## SFR1 (Swi5-dependent recombination DNA repair protein 1 homolog), Homo sapiens

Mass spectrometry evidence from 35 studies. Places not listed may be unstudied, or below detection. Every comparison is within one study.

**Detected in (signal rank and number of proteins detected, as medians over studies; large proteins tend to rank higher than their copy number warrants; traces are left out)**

  2-cell embryo: #1500 of 6100 (1 study)
  germinal vesicle oocytes: #1700 of 6000 (1 study)
  HCCLM3 cells: #3800 of 5800 (1 study)
  SW480 cells: #4700 of 8500 (1 study)
  A549 cells: #4200 of 6300 (1 study)
  U2OS cells: #4500 of 7400 (1 study)
  Huh7 cells: #4600 of 7600 (1 study)
  Huh7 cells (Homo sapiens with Severe acute respiratory syndrome coronavirus 2): #4700 of 7600 (1 study)
  K562 cells: #4900 of 7700 (3 studies, 3600 to 5100)
  293T cells: #4900 of 7600 (1 study)
  NCI-H2030 cells: #5000 of 7900 (1 study)
  Jurkat cells: #4900 of 7500 (2 studies, 4800 to 5000)
  293T cells (Homo sapiens with Severe acute respiratory syndrome coronavirus 2): #5000 of 7600 (1 study)
  BLM cells: #5100 of 7700 (1 study)
  HMy2.C1R cells: #5400 of 7700 (1 study)
  OCI-Ly1 cells: #5500 of 7900 (1 study)
  HEK293 cells: #6100 of 8700 (2 studies, 4500 to 7600)
  1321N1 cells: #7300 of 11000 (1 study)
  LS180 cells: #7600 of 11000 (1 study)

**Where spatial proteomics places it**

  nucleus: NCI-H1568 cells, NCI-H1975 cells, NCI-H2009 cells

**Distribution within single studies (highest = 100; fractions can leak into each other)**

  HCC1937 cells 100, BT-549 cells 78, LCC2 cells 77, HCC70 cells 75, down to SK-BR-3 cells 43
  HCC1937 cells 100, BT-549 cells 69, MDA-MB-231 cells 63, MDA-MB-468 cells 55, down to HCC2157 cells 36
  Jurkat cells 100, HPB-ALL cells 100, MOLT-3 cells 91, A3 cells 90, down to PEER cells 29

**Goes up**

  BRAF-inhibitor-resistant A375R vs parental A375, both DMSO-treated [BRAF-inhibitor-resistant human A375R melanoma cells selected with PLX4032 vs human A375 melanoma cells]: 3.5× (n=4)
  large cell neuroendocrine carcinoma vs adenocarcinoma [early-stage non-small cell lung cancer tumours]: 1.3× (n=10)
  CTCF degradation by IAA (48 h) vs untreated [human SEM B-cell acute lymphoblastic leukemia cells carrying an auxin-inducible degron on CTCF]: 1.4× (n=3)

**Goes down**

  gefitinib (48 h) vs untreated, both with control siRNA [human A431 epidermoid carcinoma cells]: 1.4× (n=3)
  IFN-beta deltaS13 10x vs mock [human A549 lung epithelial cells carrying an ISG15-promoter Renilla reporter (AIR cells)]: 1.6× (n=3)
  embryoid body differentiation vs undifferentiated stem cells [embryoid bodies differentiated from human HS980 embryonic stem cells vs human HS980 embryonic stem cells]: 1.4× (n=3)
  gefitinib-resistant HCC827/GR vs parental HCC827 [human HCC827 lung adenocarcinoma cells]: quantified only in HCC827 parental (n=3)
  chronic heat stress 39 °C for 4 days vs 37 °C, wild type [human HEK293T cells]: 1.5× (n=3)
  PNPLA3-I148M vs wild-type PNPLA3 [human Hep3B hepatoma cells with endogenous PNPLA3 (HiBiT-tagged)]: 1.4× (n=8)
  day 8 vs day 0 of neuronal differentiation [H9 human embryonic stem cells differentiating into induced neurons by NGN2 induction]: 1.5× (n=2)
  day 10 vs day 0 of neuronal differentiation [H9 human embryonic stem cells differentiating into induced neurons by NGN2 induction]: 1.3× (n=2)
  day 12 vs day 0 of neuronal differentiation [H9 human embryonic stem cells differentiating into induced neurons by NGN2 induction]: 1.5× (n=2)
  palbociclib (7 days) vs DMSO, serum-free medium for the last 24 h [human MDA-MB-231 breast cancer cells]: 1.6× (n=3)
  PRLX-93936 (500 nM, 10 h) vs DMSO [human PANC-1 pancreatic cancer cells]: 1.5× (n=3)
  RMC-7977 (168 h) vs DMSO [human PANC-1 pancreatic cancer cells]: 2.9× (n=3)
  5 uM brequinar (24 h) vs DMSO [human PaTu-8988T pancreatic cancer cells]: 1.4× (n=3)
  DOT1L inhibitor plus EZH2 inhibitor vs DMSO [human SU-DHL-6 diffuse large B cell lymphoma cells]: 1.7× (n=4)
  Nutlin-3a (24 h) vs DMSO, in RFX7 knock-out cells [human U2OS osteosarcoma cells]: 1.8× (n=10)

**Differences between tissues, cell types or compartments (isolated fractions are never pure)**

  nucleus vs cytosol, resting cells [Homo sapiens CD4+ T cells]: 2.1× lower (n=3)

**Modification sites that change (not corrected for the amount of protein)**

  S61 phosphorylation (Q86XK3): 10% serum (10 min) vs untreated [human BT-474 cells]: 23× higher (n=4)
  S61 phosphorylation (Q86XK3): 10% serum (10 min) vs untreated [human DLD-1 cells]: 6.8× higher (n=4)
  S61 phosphorylation (Q86XK3): 10% serum (10 min) vs untreated [human HaCaT cells]: 7.4× higher (n=4)